Title: COP-associated protein (copP), Helicobacter pylori

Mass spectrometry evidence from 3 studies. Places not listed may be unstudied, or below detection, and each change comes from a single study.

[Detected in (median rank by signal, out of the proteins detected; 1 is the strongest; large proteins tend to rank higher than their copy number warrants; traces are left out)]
* cultured cells | no. 300 of 1100 (3 studies, 150 to 420)

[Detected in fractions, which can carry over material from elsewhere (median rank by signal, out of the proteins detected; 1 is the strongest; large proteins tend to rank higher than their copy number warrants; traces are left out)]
* cultured cells, shaving supernatant | no. 120 of 800 (1 study)

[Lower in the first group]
* shaving supernatant of live Helicobacter pylori strain J99 cells; trypsin shaving vs no trypsin, 10 min, unfixed cells: 1.8× (n=4)
* shaving supernatant of live Helicobacter pylori strain J99 cells; trypsin shaving vs no trypsin, 20 min, unfixed cells: 1.7× (n=4)
* shaving supernatant of live Helicobacter pylori strain J99 cells; trypsin shaving vs no trypsin, 30 min, unfixed cells: 2× (n=4)

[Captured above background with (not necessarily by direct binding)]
* avidin pull-downs of probe-labelled Helicobacter pylori 26695 cells; Metro-P3 probe pull-down vs DMSO: 2.8× (n=3)